Cd70 CD70 antigen in Mus musculus [O55237]

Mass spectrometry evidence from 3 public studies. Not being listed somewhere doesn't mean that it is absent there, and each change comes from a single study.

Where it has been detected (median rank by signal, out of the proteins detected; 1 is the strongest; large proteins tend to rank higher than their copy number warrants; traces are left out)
cerebellum [rank 3900 of 6000 (1 study)]

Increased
anti-IgM + anti-CD40 (40 h) vs naive — B cells purified from lymph nodes of adult C57BL/6 mice — quantified only in IgM + CD40 (n=3)
FOXK1 overexpression vs empty vector, both activated with CD3/CD28 for 24 h — primary CD4+ T cells from mice transduced with a Foxk1 vector vs primary CD4+ T cells from mice transduced with an empty vector — 2.2-fold (n=4)
FOXK1 overexpression vs empty vector, both activated with CD3/CD28 for 48 h — primary CD4+ T cells from mice transduced with a Foxk1 vector vs primary CD4+ T cells from mice transduced with an empty vector — 2.1-fold (n=4)